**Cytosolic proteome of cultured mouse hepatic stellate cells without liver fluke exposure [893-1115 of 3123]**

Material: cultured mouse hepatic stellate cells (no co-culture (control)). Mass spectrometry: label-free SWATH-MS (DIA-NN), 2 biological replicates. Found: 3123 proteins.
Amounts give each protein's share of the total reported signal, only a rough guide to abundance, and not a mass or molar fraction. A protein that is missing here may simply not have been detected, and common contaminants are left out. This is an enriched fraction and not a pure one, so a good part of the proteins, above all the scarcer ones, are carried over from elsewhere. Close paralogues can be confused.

Rank	Symbol	Protein id	Description	Amount (ppm)	Detected in	Known location
893	B2m	P01887	Beta-2-microglobulin	120	2/2	secreted
894	Etfa	Q99LC5	Electron transfer flavoprotein subunit alpha, mitochondrial	120	2/2	mitochondrion
895	Mri1	Q9CQT1	Methylthioribose-1-phosphate isomerase	120	2/2	cytoplasm and nucleus
896	Samhd1	Q60710	Deoxynucleoside triphosphate triphosphohydrolase SAMHD1	120	2/2	nucleus and chromosome
897	Serpine1	P22777	Plasminogen activator inhibitor 1	120	2/2	secreted
898	Tsr1	Q5SWD9	Pre-rRNA-processing protein TSR1 homolog	120	2/2	nucleus and nucleolus
899	Gusb	P12265	Beta-glucuronidase	120	2/2	lysosome and endoplasmic reticulum
900	Farsa	Q8C0C7	Phenylalanine--tRNA ligase alpha subunit	120	2/2	cytoplasm
901	Shmt1	P50431	Serine hydroxymethyltransferase, cytosolic	120	2/2	cytoplasm
902	Tes	P47226	Testin	120	2/2	cytoplasm and cell junction
903	Tpp1	O89023	Tripeptidyl-peptidase 1	120	1/2	lysosome and melanosome
904	Col1a2	Q01149	Collagen alpha-2(I) chain	120	2/2	secreted and extracellular space
905	Ube2k	P61087	Ubiquitin-conjugating enzyme E2 K	110	2/2	cytoplasm
906	Psmd9	Q9CR00	26S proteasome non-ATPase regulatory subunit 9	110	2/2	
907	Cdk4	P30285	Cyclin-dependent kinase 4	110	2/2	cytoplasm and nucleus
908	Ubxn1	Q922Y1	UBX domain-containing protein 1	110	2/2	cytoplasm
909	Cbfb	Q08024	Core-binding factor subunit beta	110	2/2	nucleus
910	Col5a2	Q3U962	Collagen alpha-2(V) chain	110	2/2	secreted and extracellular space
911	Trnt1	Q8K1J6	CCA tRNA nucleotidyltransferase 1, mitochondrial	110	2/2	mitochondrion and cytoplasm
912	Zc3h15	Q3TIV5	Zinc finger CCCH domain-containing protein 15	110	2/2	cytoplasm and nucleus
913	Uchl3	Q9JKB1	Ubiquitin carboxyl-terminal hydrolase isozyme L3	110	2/2	cytoplasm
914	Prmt5	Q8CIG8	Protein arginine N-methyltransferase 5	110	2/2	cytoplasm and nucleus
915	Upf1	Q9EPU0	Regulator of nonsense transcripts 1	110	2/2	cytoplasm and p-body
916	Dnm2	P39054	Dynamin-2	110	2/2	cytoplasm and cytoskeleton
917	Acta2	P62737	Actin, aortic smooth muscle	110	1/2	cytoplasm and cytoskeleton
918	Aldh7a1	Q9DBF1	Alpha-aminoadipic semialdehyde dehydrogenase	110	1/2	cytoplasm and cytosol
919	RTRAF	Q9CQE8	RNA transcription, translation and transport factor protein	110	2/2	nucleus and cytoplasm
920	Nsf	P46460	Vesicle-fusing ATPase	110	2/2	cytoplasm
921	Itpa	Q9D892	Inosine triphosphate pyrophosphatase	110	2/2	cytoplasm
922	Mvp	Q9EQK5	Major vault protein	110	2/2	cytoplasm and nucleus
923	Cald1	E9QA15	Caldesmon 1	110	2/2	
924	CAS2_BOVIN	CAS2_BOVIN		110	2/2	
925	Bpnt1	Q9Z0S1	3'(2'),5'-bisphosphate nucleotidase 1	110	2/2	
926	Anp32a	O35381	Acidic leucine-rich nuclear phosphoprotein 32 family member A	110	2/2	nucleus and cytoplasm
927	Ubtf	P25976	Nucleolar transcription factor 1	110	2/2	nucleus and nucleolus
928	Rpl37a	P61514	Large ribosomal subunit protein eL43	110	2/2	cytoplasm
929	Rrm1	P07742	Ribonucleoside-diphosphate reductase large subunit	110	2/2	cytoplasm
930	Rcn1	Q05186	Reticulocalbin-1	110	2/2	endoplasmic reticulum
931	Dlat	Q8BMF4	Dihydrolipoyllysine-residue acetyltransferase component of pyruvate dehydrogenase complex, mitochondrial	110	2/2	mitochondrion
932	Mtpn	P62774	Myotrophin	110	2/2	cytoplasm and nucleus
933	Eny2	Q9JIX0	Transcription and mRNA export factor ENY2	110	2/2	nucleus and nucleoplasm
934	Nqo2	Q9JI75	Ribosyldihydronicotinamide dehydrogenase [quinone]	110	2/2	cytoplasm
935	Lxn	P70202	Latexin	110	2/2	cytoplasm
936	Dnm1l	Q8K1M6	Dynamin-1-like protein	110	2/2	cytoplasm and cytosol
937	Pabpc4	A3KFU5	Polyadenylate-binding protein	110	2/2	
938	Mmp14	P53690	Matrix metalloproteinase-14	110	1/2	cell membrane and melanosome
939	Myo1c	Q9WTI7	Unconventional myosin-Ic	110	2/2	cytoplasm and nucleus
940	Pitpna	P53810	Phosphatidylinositol transfer protein alpha isoform	110	2/2	cytoplasm and nucleus
941	Lgals3bp	Q07797	Galectin-3-binding protein	110	2/2	secreted and extracellular space
942	transcript=maker-scaffold10x_933_pilon-snap-gene-0.85-mRNA-1	maker-scaffold10x_933_pilon-snap-gene-0.		110	2/2	
943	Pepd	Q11136	Xaa-Pro dipeptidase	110	2/2	
944	Msh6	P54276	DNA mismatch repair protein Msh6	110	2/2	nucleus and chromosome
945	Ptbp2	Q91Z31	Polypyrimidine tract-binding protein 2	100	1/2	nucleus
946	Tnpo1	Q8BFY9	Transportin-1	100	2/2	cytoplasm and nucleus
947	Nucb1	Q02819	Nucleobindin-1	100	2/2	Golgi and cytoplasm
948	Cst3	P21460	Cystatin-C	100	2/2	secreted
949	Srp9	P49962	Signal recognition particle 9 kDa protein	100	2/2	cytoplasm
950	Igf2bp2	Q5SF07	Insulin-like growth factor 2 mRNA-binding protein 2	100	2/2	nucleus and cytoplasm
951	Tpd52l2	Q9CYZ2	Tumor protein D54	100	2/2	
952	Pdap1	Q3UHX2	28 kDa heat- and acid-stable phosphoprotein	100	2/2	
953	Dnajc8	Q6NZB0	DnaJ homolog subfamily C member 8	100	2/2	nucleus
954	Lamp1	P11438	Lysosome-associated membrane glycoprotein 1	100	2/2	lysosome and endosome membrane
955	Eif1a/Eif1ax	Q60872	Eukaryotic translation initiation factor 1A	100	2/2	cytoplasm
956	Nup50	Q9JIH2	Nuclear pore complex protein Nup50	100	2/2	nucleus and nuclear pore complex
957	Wnk1	P83741	Serine/threonine-protein kinase WNK1	100	2/2	cytoplasm and nucleus
958	Snrpg	P62309	Small nuclear ribonucleoprotein G	100	1/2	cytoplasm and cytosol
959	Atp6v1e1	P50518	V-type proton ATPase subunit E 1	99	2/2	apical cell membrane and cytoplasmic vesicle
960	Nono	Q99K48	Non-POU domain-containing octamer-binding protein	99	2/2	nucleus and nucleolus
961	Stub1	Q9WUD1	E3 ubiquitin-protein ligase CHIP	99	2/2	cytoplasm and nucleus
962	Lox	P28301	Protein-lysine 6-oxidase	99	1/2	secreted and extracellular space
963	Top2a	Q01320	DNA topoisomerase 2-alpha	99	2/2	cytoplasm and nucleus
964	Supt16h	Q920B9	FACT complex subunit SPT16	98	2/2	nucleus and chromosome
965	Fam136a	Q9CR98	Protein FAM136A	98	2/2	
966	Igf2bp1	O88477	Insulin-like growth factor 2 mRNA-binding protein 1	98	2/2	nucleus and cytoplasm
967	Aco2	Q99KI0	Aconitate hydratase, mitochondrial	98	2/2	mitochondrion
968	Ubqln2	Q9QZM0	Ubiquilin-2	98	2/2	cytoplasm and nucleus
969	Chordc1	Q9D1P4	Cysteine and histidine-rich domain-containing protein 1	97	2/2	
970	Srsf5	O35326	Serine/arginine-rich splicing factor 5	97	1/2	nucleus
971	Abi1	Q8CBW3	Abl interactor 1	97	2/2	cytoplasm and nucleus
972	Rmdn3	Q3UJU9	Regulator of microtubule dynamics protein 3	97	2/2	mitochondrion and cytoplasm
973	Hnrnpl	Q8R081	Heterogeneous nuclear ribonucleoprotein L	96	2/2	nucleus and nucleoplasm
974	Tmlhe	Q91ZE0	Trimethyllysine dioxygenase, mitochondrial	96	1/2	mitochondrion
975	Arf5	P84084	ADP-ribosylation factor 5	95	2/2	Golgi and cytoplasm
976	Ddx46	Q569Z5	Probable ATP-dependent RNA helicase DDX46	95	2/2	nucleus and cajal body
977	Snw1	Q9CSN1	SNW domain-containing protein 1	95	2/2	nucleus
978	Cox17	P56394	Cytochrome c oxidase copper chaperone	95	2/2	mitochondrion and cytoplasm
979	Lmna	P48678	Prelamin-A/C	95	2/2	nucleus and nucleoplasm
980	Ubqln1	Q8R317	Ubiquilin-1	95	2/2	nucleus and cytoplasm
981	Kif2a	P28740	Kinesin-like protein KIF2A	95	2/2	cytoplasm and cytoskeleton
982	Tial1	P70318	Nucleolysin TIAR	95	2/2	nucleus and cytoplasm
983	Cops3	O88543	COP9 signalosome complex subunit 3	94	2/2	cytoplasm and nucleus
984	Psmb8	P28063	Proteasome subunit beta type-8	94	2/2	cytoplasm and nucleus
985	Copg2	Q9QXK3	Coatomer subunit gamma-2	94	2/2	cytoplasm and cytosol
986	Ddx17	Q501J6	Probable ATP-dependent RNA helicase DDX17	94	2/2	nucleus and nucleolus
987	Lims1	Q99JW4	LIM and senescent cell antigen-like-containing domain protein 1	94	2/2	cell junction and focal adhesion
988	Sf3a1	Q8K4Z5	Splicing factor 3A subunit 1	94	2/2	nucleus
989	Znf207	Q9JMD0	BUB3-interacting and GLEBS motif-containing protein ZNF207	94	2/2	nucleus and chromosome
990	Trmt112	Q9DCG9	Multifunctional methyltransferase subunit TRM112-like protein	94	2/2	nucleus and nucleoplasm
991	Huwe1	Q7TMY8	E3 ubiquitin-protein ligase HUWE1	93	2/2	cytoplasm and nucleus
992	Apmap	Q9D7N9	Adipocyte plasma membrane-associated protein	93	1/2	membrane
993	Dnajb11	Q99KV1	DnaJ homolog subfamily B member 11	93	2/2	endoplasmic reticulum
994	Aamp	J3QN89	Angio-associated migratory cell protein	93	2/2	
995	Pafah1b3	Q61205	Platelet-activating factor acetylhydrolase IB subunit alpha1	92	2/2	cytoplasm
996	Cul1	Q9WTX6	Cullin-1	92	2/2	
997	Cpox	P36552	Oxygen-dependent coproporphyrinogen-III oxidase, mitochondrial	92	1/2	mitochondrion
998	Upk3b	Q80YF6	Uroplakin-3b	92	1/2	cell membrane
999	Ckap4	Q8BMK4	Cytoskeleton-associated protein 4	91	2/2	endoplasmic reticulum and cell membrane
1000	Arl1	P61211	ADP-ribosylation factor-like protein 1	91	2/2	Golgi and membrane
1001	Hgfac	Q9R098	Hepatocyte growth factor activator serine protease	90	1/2	secreted
1002	Acy1	Q99JW2	Aminoacylase-1	90	2/2	cytoplasm
1003	Pabpc1l	A2A5N3	Polyadenylate-binding protein 1-like	90	1/2	cytoplasm
1004	Tnks1bp1	P58871	182 kDa tankyrase-1-binding protein	89	2/2	nucleus and cytoplasm
1005	Nxn	P97346	Nucleoredoxin	89	2/2	cytoplasm and cytosol
1006	Grn	P28798	Progranulin	89	2/2	secreted and lysosome
1007	Myh14	Q6URW6	Myosin-14	89	1/2	
1008	Acbd3	Q8BMP6	Golgi resident protein GCP60	89	2/2	Golgi and mitochondrion
1009	Nccrp1	G3X9C2	F-box only protein 50	88	2/2	cytoplasm
1010	Tubb2b	Q9CWF2	Tubulin beta-2B chain	88	2/2	cytoplasm and cytoskeleton
1011	Nup205	A0A0J9YUD5	Nucleoporin 205	88	2/2	
1012	Prpf19	Q99KP6	Pre-mRNA-processing factor 19	88	1/2	nucleus and nucleoplasm
1013	Tardbp	Q921F2	TAR DNA-binding protein 43	87	2/2	nucleus and cytoplasm
1014	Nop16	Q9CPT5	Nucleolar protein 16	87	2/2	nucleus and nucleolus
1015	Supt5h	O55201	Transcription elongation factor SPT5	87	2/2	nucleus
1016	Naa10	Q9QY36	N-alpha-acetyltransferase 10	87	2/2	cytoplasm and nucleus
1017	Pea15	Q62048	Astrocytic phosphoprotein PEA-15	87	2/2	cytoplasm
1018	Eps8	Q08509	Epidermal growth factor receptor kinase substrate 8	86	2/2	cytoplasm and cell cortex
1019	Xpot	Q9CRT8	Exportin-T	86	2/2	nucleus and cytoplasm
1020	Col6a1	Q04857	Collagen alpha-1(VI) chain	86	2/2	secreted and extracellular space
1021	Cops8	Q8VBV7	COP9 signalosome complex subunit 8	86	1/2	cytoplasm and nucleus
1022	Atxn2	O70305	Ataxin-2	86	1/2	cytoplasm
1023	Igf2r	Q07113	Cation-independent mannose-6-phosphate receptor	86	2/2	Golgi and endosome membrane
1024	Srsf9	Q9D0B0	Serine/arginine-rich splicing factor 9	85	2/2	nucleus
1025	Polr1c	P52432	DNA-directed RNA polymerases I and III subunit RPAC1	85	2/2	nucleus and cytoplasm
1026	Pdcd6	P12815	Programmed cell death protein 6	85	2/2	endoplasmic reticulum and cytoplasmic vesicle
1027	Col4a1	P02463	Collagen alpha-1(IV) chain	85	2/2	secreted and extracellular space
1028	Chrac1	Q9JKP8	Chromatin accessibility complex protein 1	85	2/2	nucleus
1029	H6pd	Q8CFX1	GDH/6PGL endoplasmic bifunctional protein	85	2/2	endoplasmic reticulum
1030	Heatr3	Q8BQM4	HEAT repeat-containing protein 3	85	2/2	
1031	Pgls	Q9CQ60	6-phosphogluconolactonase	85	2/2	cytoplasm
1032	Prkaa1	Q5EG47	5'-AMP-activated protein kinase catalytic subunit alpha-1	84	2/2	cytoplasm and nucleus
1033	Creld2	Q9CYA0	Protein disulfide isomerase Creld2	84	2/2	endoplasmic reticulum
1034	Arl3	Q9WUL7	ADP-ribosylation factor-like protein 3	83	2/2	Golgi and cytoplasm
1035	Snrpd1	P62315	Small nuclear ribonucleoprotein Sm D1	83	1/2	cytoplasm and cytosol
1036	Anxa11	P97384	Annexin A11	83	2/2	cytoplasm and melanosome
1037	Ppic	P30412	Peptidyl-prolyl cis-trans isomerase C	83	2/2	cytoplasm
1038	Luc7l2	Q7TNC4	Putative RNA-binding protein Luc7-like 2	83	2/2	nucleus and nucleoplasm
1039	Oga	Q9EQQ9	Protein O-GlcNAcase	82	2/2	cytoplasm and nucleus
1040	Nap1l4	Q78ZA7	Nucleosome assembly protein 1-like 4	82	2/2	nucleus and cytoplasm
1041	Suox	Q8R086	Sulfite oxidase, mitochondrial	82	1/2	mitochondrion
1042	Zwint	Q9CQU5	Outer kinetochore KNL1 complex subunit ZWINT	82	2/2	nucleus and chromosome
1043	Dnmt1	P13864	DNA (cytosine-5)-methyltransferase 1	81	2/2	nucleus and cytoplasm
1044	Stat3	P42227	Signal transducer and activator of transcription 3	81	2/2	cytoplasm and nucleus
1045	Hexb	P20060	Beta-hexosaminidase subunit beta	81	1/2	lysosome and cytoplasmic vesicle
1046	Ssr4	Q62186	Translocon-associated protein subunit delta	81	1/2	endoplasmic reticulum
1047	Tnpo2	Q99LG2	Transportin-2	80	2/2	cytoplasm and nucleus
1048	Srp54	P14576	Signal recognition particle subunit SRP54	80	2/2	nucleus and cytoplasm
1049	Ddah1	Q9CWS0	N(G),N(G)-dimethylarginine dimethylaminohydrolase 1	80	2/2	
1050	Tcerg1	Q8CGF7	Transcription elongation regulator 1	80	2/2	nucleus
1051	Gnpda1	O88958	Glucosamine-6-phosphate deaminase 1	80	2/2	cytoplasm
1052	Myl1/Myl3	P05977	Myosin light chain 1/3, skeletal muscle isoform	80	1/2	
1053	Commd3	Q63829	COMM domain-containing protein 3	80	2/2	cytoplasm and nucleus
1054	Blmh	Q8R016	Bleomycin hydrolase	79	1/2	cytoplasm and cytoplasmic granule
1055	Nop10	Q9CQS2	H/ACA ribonucleoprotein complex subunit 3	79	2/2	nucleus and nucleolus
1056	Diaph1	O08808	Protein diaphanous homolog 1	79	2/2	cell membrane and cell projection
1057	Yap1	P46938	Transcriptional coactivator YAP1	79	1/2	cytoplasm and nucleus
1058	Raly	Q64012	RNA-binding protein Raly	79	2/2	nucleus
1059	Bcat1	P24288	Branched-chain-amino-acid aminotransferase, cytosolic	79	1/2	cytoplasm
1060	Magoh/Magohb	P61327	Protein mago nashi homolog	78	1/2	nucleus and cytoplasm
1061	Nudcd3	Q8R1N4	NudC domain-containing protein 3	78	2/2	
1062	Cyfip2/Cyfip1	Q5SQX6	Cytoplasmic FMR1-interacting protein 2	78	2/2	cytoplasm and nucleus
1063	Gbf1	Q6DFZ1	Golgi-specific brefeldin A-resistance guanine nucleotide exchange factor 1	78	2/2	Golgi and endoplasmic reticulum
1064	Birc6	O88738	Dual E2 ubiquitin-conjugating enzyme/E3 ubiquitin-protein ligase BIRC6	78	2/2	Golgi and endosome
1065	Ilk	O55222	Scaffold protein ILK	78	1/2	cell junction and focal adhesion
1066	Dynll1/Dynll2	P63168	Dynein light chain 1, cytoplasmic	77	2/2	cytoplasm and cytoskeleton
1067	Rragc	Q99K70	Ras-related GTP-binding protein C	77	2/2	cytoplasm and nucleus
1068	Nfu1	Q9QZ23	NFU1 iron-sulfur cluster scaffold homolog, mitochondrial	77	2/2	mitochondrion and cytoplasm
1069	Nup93	Q8BJ71	Nuclear pore complex protein Nup93	76	2/2	nucleus and nuclear pore complex
1070	Wars1	P32921	Tryptophan--tRNA ligase, cytoplasmic	76	2/2	cytoplasm
1071	Smc1a	Q9CU62	Structural maintenance of chromosomes protein 1A	76	2/2	nucleus and chromosome
1072	Lypla1	P97823	Acyl-protein thioesterase 1	75	1/2	cytoplasm and cell membrane
1073	Uchl1	Q9R0P9	Ubiquitin carboxyl-terminal hydrolase isozyme L1	75	1/2	cytoplasm and endoplasmic reticulum
1074	U2surp	Q6NV83	U2 snRNP-associated SURP motif-containing protein	75	2/2	nucleus
1075	Pitpnb	P53811	Phosphatidylinositol transfer protein beta isoform	75	2/2	Golgi and endoplasmic reticulum
1076	Hexa	P29416	Beta-hexosaminidase subunit alpha	74	1/2	lysosome
1077	Rps6ka3	P18654	Ribosomal protein S6 kinase alpha-3	74	2/2	nucleus and cytoplasm
1078	Zpr1	Q62384	Zinc finger protein ZPR1	74	2/2	nucleus and cytoplasm
1079	Tmem30a	Q8VEK0	Cell cycle control protein 50A	74	2/2	membrane and cell membrane
1080	Prpf6	Q91YR7	Pre-mRNA-processing factor 6	74	2/2	nucleus and nucleoplasm
1081	Snrnp200	Q6P4T2	U5 small nuclear ribonucleoprotein 200 kDa helicase	74	2/2	nucleus
1082	Gatd3	Q9D172	Glutamine amidotransferase-like class 1 domain-containing protein 3, mitochondrial	73	1/2	mitochondrion
1083	S100a13	P97352	Protein S100-A13	73	2/2	cytoplasm and secreted
1084	Tcof1	O08784	Treacle protein	73	1/2	nucleus and nucleolus
1085	Cav1	P49817	Caveolin-1	73	2/2	Golgi and cell membrane
1086	Tnpo3	Q6P2B1	Transportin-3	73	2/2	nucleus and cytoplasm
1087	Hdgfl2	Q3UMU9	Hepatoma-derived growth factor-related protein 2	73	2/2	cytoplasm and nucleus
1088	Mrto4	Q9D0I8	mRNA turnover protein 4 homolog	72	2/2	nucleus and nucleolus
1089	Nras/Kras/Hras	P08556	GTPase NRas	72	2/2	cell membrane and Golgi
1090	Adsl	P54822	Adenylosuccinate lyase	72	2/2	
1091	Immt	Q8CAQ8	MICOS complex subunit Mic60	72	1/2	mitochondrion
1092	Cotl1	Q9CQI6	Coactosin-like protein	72	2/2	cytoplasm and cytoskeleton
1093	Nsun4	Q9CZ57	5-cytosine rRNA methyltransferase NSUN4	72	1/2	mitochondrion
1094	Dut	Q9CQ43	Deoxyuridine 5'-triphosphate nucleotidohydrolase	72	2/2	nucleus
1095	Lsm4	Q9QXA5	U6 snRNA-associated Sm-like protein LSm4	72	2/2	nucleus
1096	Snu13	Q9D0T1	NHP2-like protein 1	71	1/2	nucleus and nucleolus
1097	Gatd1	Q8BFQ8	Glutamine amidotransferase-like class 1 domain-containing protein 1	71	2/2	secreted and early endosome
1098	Ppp2r5d	Q7TNL5	Serine/threonine-protein phosphatase 2A 56 kDa regulatory subunit	71	1/2	
1099	Mbnl2/Mbnl1	Q8C181	Muscleblind-like protein 2	71	2/2	nucleus and cytoplasm
1100	Eif4g3	Q80XI3	Eukaryotic translation initiation factor 4 gamma 3	70	1/2	
1101	Ldlr	P35951	Low-density lipoprotein receptor	70	2/2	cell membrane and membrane
1102	Rrp1	P56183	Ribosomal RNA processing protein 1 homolog A	70	2/2	nucleus and nucleolus
1103	Fhl3	Q9R059	Four and a half LIM domains protein 3	70	2/2	nucleus and cytoplasm
1104	Cfl2	P45591	Cofilin-2	70	2/2	nucleus and cytoplasm
1105	Pdcd2	P46718	Programmed cell death protein 2	69	2/2	nucleus
1106	Rras	P10833	Ras-related protein R-Ras	69	1/2	cell membrane
1107	Eif2b4	Q61749	Translation initiation factor eIF2B subunit delta	69	2/2	cytoplasm and cytosol
1108	Atxn10	P28658	Ataxin-10	69	2/2	cytoplasm and perinuclear region
1109	Edc4	Q3UJB9	Enhancer of mRNA-decapping protein 4	69	2/2	cytoplasm and p-body
1110	Bysl	O54825	Bystin	68	2/2	cytoplasm and nucleus
1111	Rab1b	Q9D1G1	Ras-related protein Rab-1B	68	1/2	cytoplasm and membrane
1112	Ak1	Q9R0Y5	Adenylate kinase isoenzyme 1	68	2/2	cytoplasm
1113	Qdpr	Q8BVI4	Dihydropteridine reductase	68	2/2	
1114	Trip13	Q3UA06	Pachytene checkpoint protein 2 homolog	68	2/2	
1115	Gstm5	P48774	Glutathione S-transferase Mu 5	68	1/2	cytoplasm